== PEX3 – Peroxisomal assembly protein PEX3 in Gallus gallus ==

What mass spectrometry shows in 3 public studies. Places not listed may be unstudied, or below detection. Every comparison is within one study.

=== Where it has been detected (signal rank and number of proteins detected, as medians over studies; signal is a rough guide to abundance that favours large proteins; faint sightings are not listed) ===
- midbrain; no. 4000 of 5800 (1 study)
- chondrogenic micromass culture; no. 4100 of 5900 (1 study)

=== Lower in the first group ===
- day 15 vs day 1 of chondrogenic culture [chondrogenic micromass cultures from chicken embryonic limb bud chondroprogenitor cells]: 1.6x (n=3)
- day 6 vs day 1 of chondrogenic culture [chondrogenic micromass cultures from chicken embryonic limb bud chondroprogenitor cells]: 2x (n=3)

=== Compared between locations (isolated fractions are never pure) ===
- migrasomes (collagen) vs cell body [Gallus gallus embryo cells]: 1.6x higher (n=3)